Bacteroides thetaiotaomicron grown on Torula yeast protein versus glucose

Bacteroides thetaiotaomicron was grown anaerobically in a defined minimal medium with either Torula yeast protein or glucose as the sole carbon source. Yeast protein preparations are rich in mannoproteins carrying highly branched alpha-mannan. B. thetaiotaomicron breaks down alpha-mannan using dedicated polysaccharide utilization loci.

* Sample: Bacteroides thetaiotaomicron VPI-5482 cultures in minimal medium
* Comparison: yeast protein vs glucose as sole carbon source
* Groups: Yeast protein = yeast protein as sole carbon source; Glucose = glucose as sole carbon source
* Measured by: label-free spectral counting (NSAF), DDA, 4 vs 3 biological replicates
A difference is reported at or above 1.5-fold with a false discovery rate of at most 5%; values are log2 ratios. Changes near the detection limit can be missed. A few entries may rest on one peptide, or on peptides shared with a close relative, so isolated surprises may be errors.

Of 1817 proteins tested, 146 were higher and 60 lower in “Yeast protein” than in “Glucose”.

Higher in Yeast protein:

| gene name | name | log2 fold change | same direction in | q |
| --- | --- | --- | --- | --- |
| BT_2623 | Putative alpha-1,6-mannanase | +6.5 | 4/4 | 0.01 |
| BT_3788 | SusC homolog | +6.3 | 4/4 | 0.002 |
| BT_2626 | SusC homolog | +6.3 | 4/4 | 0.01 |
| BT_3789 | SusD homolog | +6.0 | 4/4 | 0.01 |
| BT_3854 | SusC homolog | +5.9 | 4/4 | 0.002 |
| BT_3787 | IPT/TIG domain-containing protein | +5.4 | 4/4 | 0.05 |
| BT_2620 | Alpha-glucosidase | +5.3 | 4/4 | 0.005 |
| BT_3985 | Lipoprotein | +4.9 | 4/4 | 0.001 |
| susB | Glucan 1,4-alpha-glucosidase SusB | +4.7 | 4/4 | 0.001 |
| BT_3983 | SusC homolog | +4.6 | 4/4 | 0.001 |
| BT_3773 | Alpha-1,2-mannosidase, putative | +4.4 | 4/4 | 0.02 |
| BT_2199 | Alpha-1,2-mannosidase | +4.3 | 4/4 | 0.002 |
| BT_1529 | Two-component system response regulator | +3.8 | 4/4 | 0.0001 |
| BT_2167 | Tetracycline resistance protein TetQ | +3.6 | 4/4 | 0.0006 |
| bioD | ATP-dependent dethiobiotin synthetase BioD (EC 6.3.3.3) (DTB synthetase) (DTBS) (Dethiobiotin synthase) | +3.5 | 4/4 | 0.002 |
| BT_1819 | Winged helix-turn-helix domain-containing protein | +3.1 | 4/4 | 0.004 |
| glaB | Alpha-1,3-galactosidase B | +3.0 | 4/4 | 0.05 |
| BT_1973 | Glutamate dehydrogenase | +3.0 | 4/4 | 0.003 |
| BT_2034 | Two-component system response regulator | +2.9 | 4/4 | 0.003 |
| BT_3988 | Putative peptidoglycan bound protein | +2.9 | 4/4 | 0.01 |
| fucI | L-fucose isomerase | +2.9 | 4/4 | 0.001 |
| BT_3767 | Lactaldehyde reductase | +2.8 | 4/4 | 0.002 |
| BT_2631 | Glycoside hydrolase family 73 | +2.7 | 3/3 | 0.003 |
| BT_3310 | SusC homolog | +2.7 | 4/4 | 0.007 |
| BT_3962 | Glycoside hydrolase family 92 | +2.7 | 4/4 | 0.02 |
| BT_2360 | Transcriptional regulator | +2.7 | 4/4 | 0.01 |
| BT_3904 | Putative multidrug resistance protein | +2.7 | 4/4 | 0.001 |
| BT_0925 | ABC transporter, ATP-binding protein | +2.7 | 4/4 | 0.01 |
| BT_4240 | APH domain-containing protein | +2.6 | 4/4 | 0.05 |
| BT_0644 | Pyruvate, phosphate dikinase (EC 2.7.9.1) | +2.6 | 4/4 | 0.001 |
| ung | Uracil-DNA glycosylase | +2.6 | 4/4 | 0.006 |
| BT_1210 | Cytochrome D ubiquinol oxidase subunit I | +2.5 | 4/4 | 0.02 |
| BT_0379 | UDP-glucose 6-dehydrogenase (EC 1.1.1.22) | +2.5 | 2/2 | 0.05 |
| BT_3990 | Putative alpha-1,2-mannosidase | +2.5 | 4/4 | 0.02 |
| BT_3737 | YtxH domain-containing protein | +2.4 | 4/4 | 0.01 |
| BT_4682 | Glycoside hydrolase family 95 | +2.4 | 3/3 | 0.05 |
| BT_1731 | DUF4924 family protein | +2.3 | 4/4 | 0.02 |
| BT_3958 | SusC homolog | +2.3 | 3/3 | 0.02 |
| BT_3905 | Putative alkaline protease aprF | +2.2 | 4/4 | 0.001 |
| BT_3355 | Putative auxin-regulated protein | +2.2 | 4/4 | 0.02 |
| BT_1696 | Oxaloacetate decarboxylase beta chain | +2.2 | 4/4 | 0.009 |
| BT_4305 | Putative alpha-amylase | +2.2 | 4/4 | 0.002 |
| BT_3340 | Beta-galactosidase (EC 3.2.1.23) (Lactase) | +2.2 | 4/4 | 0.01 |
| BT_0350 | Xylulose kinase (Xylulokinase) | +2.1 | 4/4 | 0.02 |
| BT_2630 | Endo/exonuclease/phosphatase domain-containing protein | +2.1 | 4/4 | 0.05 |
| BT_3899 | Transcriptional regulator | +2.1 | 4/4 | 0.01 |
| rlmN | Probable dual-specificity RNA methyltransferase RlmN | +2.1 | 4/4 | 0.05 |
| BT_3868 | Beta-N-hexosaminidase, glycosyl hyrolase family 20 | +2.1 | 4/4 | 0.01 |
| BT_1449 | Biotin carboxylase (EC 6.3.4.14) (Acetyl-coenzyme A carboxylase biotin carboxylase subunit A) | +2.0 | 4/4 | 0.02 |
| BT_1300 | DUF2764 domain-containing protein | +2.0 | 4/4 | 0.02 |
| BT_0459 | Beta-hexosaminidase | +2.0 | 4/4 | 0.002 |
| BT_1697 | Pyruvate carboxylase subunit B | +2.0 | 4/4 | 0.01 |
| BT_4395 | O-GlcNAcase BT_4395 | +2.0 | 4/4 | 0.02 |
| BT_1842 | Alpha-L-fucosidase | +2.0 | 4/4 | 0.04 |
| BT_1624 | Putative secreted sulfatase | +1.9 | 4/4 | 0.04 |
| BT_0902 | DNA-binding protein | +1.9 | 4/4 | 0.01 |
| BT_2040 | Putative outer membrane efflux protein | +1.8 | 4/4 | 0.03 |
| BT_2564 | AhpC/TSA family protein | +1.8 | 4/4 | 0.008 |
| BT_0776 | DUF362 domain-containing protein | +1.8 | 4/4 | 0.01 |
| sucD | Succinate--CoA ligase | +1.8 | 4/4 | 0.03 |
| BT_4304 | Glycoside transferase family 4 | +1.7 | 4/4 | 0.01 |
| BT_2253 | Putative outer membrane protein TolC | +1.7 | 4/4 | 0.02 |
| BT_4247 | SusC homolog | +1.7 | 4/4 | 0.05 |
| bioB | Biotin biosynthesis bifunctional protein BioAB | +1.6 | 4/4 | 0.006 |
| BT_1528 | histidine kinase (EC 2.7.13.3) | +1.6 | 4/4 | 0.02 |
| BT_0298 | Cation efflux system protein (Outer membrane protein) | +1.6 | 4/4 | 0.02 |
| lpxK | Tetraacyldisaccharide 4'-kinase | +1.6 | 3/3 | 0.04 |
| hisG | ATP phosphoribosyltransferase | +1.6 | 4/4 | 0.03 |
| BT_0488 | 2-dehydro-3-deoxygluconokinase | +1.6 | 4/4 | 0.02 |
| BT_0572 | Acetohydroxyacid synthase small subunit Related | +1.6 | 4/4 | 0.03 |
| BT_4303 | Glycogen debranching enzyme-related protein (4-alpha-glucanotransferase) | +1.6 | 4/4 | 0.01 |
| rnfC | Ion-translocating oxidoreductase complex subunit C (EC 7.-.-.-) (Rnf electron transport complex subunit C) | +1.5 | 4/4 | 0.02 |
| BT_1879 | Protease IV | +1.5 | 4/4 | 0.05 |
| BT_4536 | DUF5655 domain-containing protein | +1.5 | 4/4 | 0.04 |
| BT_2662 | Alpha-galactosidase (EC 3.2.1.22) (Melibiase) | +1.5 | 4/4 | 0.02 |
| BT_4194 | Putative integral membrane protein | +1.4 | 4/4 | 0.05 |
| BT_4243 | Glycosyl hydrolase family 109 protein 1 | +1.4 | 4/4 | 0.05 |
| BT_0612 | Putative aminotransferase | +1.4 | 4/4 | 0.05 |
| BT_1871 | Retaining alpha-galactosidase | +1.4 | 4/4 | 0.04 |
| BT_2146 | 4-alpha-glucanotransferase (EC 2.4.1.25) (Amylomaltase) (Disproportionating enzyme) | +1.4 | 4/4 | 0.04 |
| BT_2782 | Long-chain-fatty-acid--CoA ligase | +1.3 | 4/4 | 0.05 |
| BT_1746 | AAA_14 domain-containing protein | +1.3 | 4/4 | 0.05 |
| BT_1297 | V-type ATP synthase subunit D | +1.3 | 4/4 | 0.05 |
| BT_3692 | phosphate acetyltransferase (EC 2.3.1.8) | +1.3 | 4/4 | 0.04 |
| BT_2251 | Putative membrane fusion protein | +1.3 | 4/4 | 0.05 |
| atpF | ATP synthase subunit b | +1.2 | 4/4 | 0.02 |
| uxuA | Mannonate dehydratase | +1.2 | 4/4 | 0.02 |
| BT_4048 | DUF1573 domain-containing protein | +1.2 | 4/4 | 0.05 |
| BT_0770 | YhcH/YjgK/YiaL family protein | +1.1 | 4/4 | 0.05 |
| atpD | ATP synthase subunit beta | +1.0 | 4/4 | 0.03 |
| atpG | ATP synthase gamma chain | +1.0 | 4/4 | 0.05 |
| BT_1334 | PhoH-like protein | +1.0 | 4/4 | 0.02 |
| BT_2783 | Transcriptional regulator | +1.0 | 4/4 | 0.04 |

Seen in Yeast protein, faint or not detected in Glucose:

| symbol | name | replicates detected |
| --- | --- | --- |
| BT_1535 | ABC transporter ATP-binding protein | 4/4 |
| BT_2624 | DUF4361 domain-containing protein | 4/4 |
| BT_3784 | Putative alpha-1,2-mannosidase | 4/4 |
| BT_1536 | ABC transporter permease | 4/4 |
| BT_3792 | Putative alpha-1,6-mannanase | 4/4 |
| BT_3855 | SusD homolog | 4/4 |
| BT_3780 | Putative glycosidase, PH117-related | 4/4 |
| BT_3859 | GxGYxY motif-containing protein | 4/4 |
| BT_3781 | Metal-independent alpha-mannosidase | 4/4 |
| BT_3860 | Concanavalin A-like lectin/glucanase | 4/4 |
| BT_1530 | Putative outer membrane protein OprM | 4/4 |
| BT_3856 | DUF3823 domain-containing protein | 4/4 |
| BT_3790 | DUF4361 domain-containing protein | 4/4 |
| BT_3986 | Putative patatin-like protein | 4/4 |
| BT_1532 | ABC transporter permease | 4/4 |
| BT_2621 | Putative O-antigen related protein | 4/4 |
| BT_2622 | Xylan alpha-1,2-glucuronidase (EC 3.2.1.131) | 4/4 |
| BT_1533 | Putative ABC transporter permease component | 4/4 |
| BT_3858 | Alpha-1,2-mannosidase | 4/4 |
| susF | Outer membrane protein SusF | 4/4 |
| BT_3862 | Endo-alpha-mannosidase | 4/4 |
| susE | Outer membrane protein SusE | 4/4 |
| BT_3984 | SusD homolog | 4/4 |
| BT_2119 | Transmembrane protein, possibly involved in transport | 4/4 |
| BT_2202 | Putative outer membrane protein, probably involved in nutrient binding | 4/4 |
| BT_2201 | SusD homolog | 4/4 |
| AB5-1_Cage3_bin.41_01651 |  | 4/4 |
| BT_2361 | HTH cro/C1-type domain-containing protein | 4/4 |
| BT_3314 | Thermostable beta-glucosidase B | 4/4 |
| BT_3311 | SusD homolog | 4/4 |
| BT_3312 | Glucosylceramidase | 4/4 |
| BT_3857 | Flavodoxin-like protein | 4/4 |
| BT_2200 | GxGYxY sequence motif-containing protein | 4/4 |
| BT_2118 | Transporter, AcrB/D/F family | 4/4 |
| BT_0815 | DUF3332 domain-containing protein | 4/4 |
| AB5-1_Cage1_bin.90_01182 |  | 4/4 |
| BT_3979 | Putative methyltransferase | 4/4 |
| BT_1444 | Putative biotin synthesis-related fusion protein | 4/4 |
| BT_1464 | Putative acetyltransferase, (GNAT) family | 4/4 |
| BT_1625 | Putative exported fucosidase | 4/4 |
| bioC | Malonyl-[acyl-carrier protein] O-methyltransferase | 4/4 |
| smpB | SsrA-binding protein | 4/4 |
| rbsK | Ribokinase (RK) (EC 2.7.1.15) | 4/4 |
| BT_2117 | Outer membrane protein, putative | 4/4 |
| BT_2806 | SusD homolog | 4/4 |
| pth | Peptidyl-tRNA hydrolase | 4/4 |
| BT_2808 | Putative inosine-uridine preferring nucleoside hydrolase | 4/4 |
| BT_4532 | DUF5405 domain-containing protein | 4/4 |
| BT_1274 | L-fuculose-1-phosphate aldolase | 4/4 |
| BT_1235 | AraC-type transcription regulator | 4/4 |
| hppA | Putative K(+)-stimulated pyrophosphate-energized sodium pump | 4/4 |
| BT_0946 | DUF3883 domain-containing protein | 4/4 |
| BT_0926 | ABC-type transport, permease protein | 4/4 |

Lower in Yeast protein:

| gene | description | log2 fold change | same direction in | q |
| --- | --- | --- | --- | --- |
| BT_2064 | DUF4374 domain-containing protein | -4.3 | 2/2 | 0.001 |
| BT_3630 | Putative lipoprotein | -4.2 | 2/2 | 0.001 |
| BT_1759 | Levanase (2,6-beta-D-fructofuranosidase) | -3.8 | 2/2 | 0.002 |
| BT_1915 | Biotin carboxylase (EC 6.3.4.14) (Acetyl-coenzyme A carboxylase biotin carboxylase subunit A) | -2.7 | 4/4 | 0.002 |
| BT_1952 | Fe3+ ABC transporter, periplasmic iron-binding protein | -2.3 | 4/4 | 0.007 |
| BT_0970 | D-ribitol-5-phosphate phosphatase | -2.3 | 4/4 | 0.003 |
| BT_2409 | Putative TonB-dependent outer membrane protein | -2.2 | 4/4 | 0.01 |
| BT_3629 | Lipoprotein | -2.1 | 4/4 | 0.01 |
| BT_3625 | DUF4857 domain-containing protein | -2.0 | 4/4 | 0.04 |
| BT_2043 | DUF6249 domain-containing protein | -2.0 | 4/4 | 0.01 |
| BT_3839 | ABC transporter ATP-binding protein | -2.0 | 4/4 | 0.03 |
| recX | Regulatory protein RecX | -2.0 | 4/4 | 0.01 |
| BT_3627 | ABC transporter, ATP-binding protein | -2.0 | 2/2 | 0.03 |
| BT_1340 | Putative lipopolysaccharide biosynthesis glycosyltransferase | -2.0 | 3/3 | 0.03 |
| BT_1916 | Putative methylmalonyl-CoA decarboxylase biotin | -1.9 | 4/4 | 0.01 |
| BT_1956 | Putative cell surface protein | -1.9 | 3/3 | 0.02 |
| BT_0517 | Flavodoxin | -1.8 | 4/4 | 0.02 |
| BT_1953 | Putative TonB-linked outer membrane receptor | -1.8 | 3/3 | 0.03 |
| BT_1488 | Putative cell surface protein | -1.8 | 2/2 | 0.04 |
| BT_1493 | N-acetyltransferase domain-containing protein | -1.7 | 4/4 | 0.02 |
| BT_1578 | Putative metal dependent hydrolase | -1.7 | 4/4 | 0.05 |
| kdsB | 3-deoxy-manno-octulosonate cytidylyltransferase | -1.7 | 4/4 | 0.02 |
| BT_2380 | Putative oxidoreductase | -1.6 | 4/4 | 0.05 |
| BT_2812 | Alkyl hydroperoxide reductase C (EC 1.11.1.26) (Peroxiredoxin) (Thioredoxin peroxidase) | -1.6 | 4/4 | 0.02 |
| BT_2207 | tRNA threonylcarbamoyladenosine biosynthesis protein TsaE (t(6)A37 threonylcarbamoyladenosine biosynthesis protein TsaE) | -1.6 | 4/4 | 0.03 |
| BT_1104 | Small heat shock protein | -1.6 | 4/4 | 0.04 |
| BT_0329 | Ketoisovalerate oxidoreductase subunit vorA | -1.6 | 4/4 | 0.01 |
| BT_4738 | Formate acetyltransferase (EC 2.3.1.54) (Pyruvate formate-lyase) | -1.6 | 4/4 | 0.01 |
| BT_1986 | ribose-5-phosphate isomerase (EC 5.3.1.6) | -1.6 | 4/4 | 0.04 |
| BT_3724 | Cationic outer membrane protein | -1.4 | 4/4 | 0.02 |
| BT_1757 | Fructokinase | -1.4 | 4/4 | 0.03 |
| gmd | GDP-mannose 4,6-dehydratase (EC 4.2.1.47) (GDP-D-mannose dehydratase) | -1.3 | 4/4 | 0.02 |
| BT_3358 | 3-oxoacyl-[acyl-carrier-protein] synthase 2 (EC 2.3.1.179) | -1.3 | 4/4 | 0.02 |
| BT_0334 | Tetratricopeptide repeat protein | -1.2 | 4/4 | 0.04 |
| BT_3760 | argininosuccinate synthase (EC 6.3.4.5) (Citrulline--aspartate ligase) | -1.2 | 4/4 | 0.01 |
| groES | Co-chaperonin GroES | -1.2 | 4/4 | 0.04 |
| msrA | Multifunctional fusion protein | -1.2 | 4/4 | 0.04 |
| BT_1194 | Outer membrane protein, OmpA family | -1.1 | 4/4 | 0.03 |
| BT_1152 | D-3-phosphoglycerate dehydrogenase | -1.1 | 4/4 | 0.03 |
| leuB | 3-isopropylmalate dehydrogenase | -1.1 | 4/4 | 0.05 |
| BT_0187 | Possible Pirin family protein | -1.0 | 4/4 | 0.04 |
| BT_1924 | Putative metal-dependent hydrolase | -1.0 | 4/4 | 0.05 |
| BT_1185 | OmpA-related protein | -1.0 | 4/4 | 0.04 |
| BT_4188 | Enoyl-[acyl-carrier-protein] reductase | -1.0 | 4/4 | 0.05 |
| BT_3263 | deoxyribose-phosphate aldolase (EC 4.1.2.4) (2-deoxy-D-ribose 5-phosphate aldolase) | -1.0 | 4/4 | 0.03 |
| serC | Phosphoserine aminotransferase | -0.9 | 4/4 | 0.05 |
| pfkA2 | ATP-dependent 6-phosphofructokinase 2 | -0.9 | 4/4 | 0.05 |
| ribBA | Riboflavin biosynthesis protein RibBA | -0.9 | 4/4 | 0.03 |
| rpsN | Small ribosomal subunit protein uS14 | -0.9 | 4/4 | 0.03 |
| BT_3560 | TonB-dependent receptor | -0.8 | 4/4 | 0.05 |

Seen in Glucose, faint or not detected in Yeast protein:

| gene | protein name | replicates detected |
| --- | --- | --- |
| BT_0923 | Putative periplasmic protein | 3/3 |
| BT_2480 | Aminotransferase, class IV | 3/3 |
| BT_1614 | Conserved domain protein | 3/3 |
| BT_1820 | Pyruvate dehydrogenase | 3/3 |
| BT_2065 | Putative TonB-linked outer membrane receptor | 3/3 |
| truA | tRNA pseudouridine synthase A | 3/3 |
| BT_3896 | TonB | 3/3 |
| BT_2063 | PepSY domain-containing protein | 3/3 |
| BT_1760 | Glycoside hydrolase family 32 | 3/3 |
| BT_0241 | DUF3244 domain-containing protein | 3/3 |

The largest increases come from the alpha-mannan utilization loci BT_3773–BT_3792 and BT_2620–BT_2632, together with a third locus around BT_3854–BT_3860. These loci supply SusC/SusD pairs, alpha-1,6-mannanases and alpha-1,2-mannosidases, and several of their proteins were detected only on yeast protein. A levanase and another fructan-related glycoside hydrolase are lower or not detected compared with glucose-grown cells.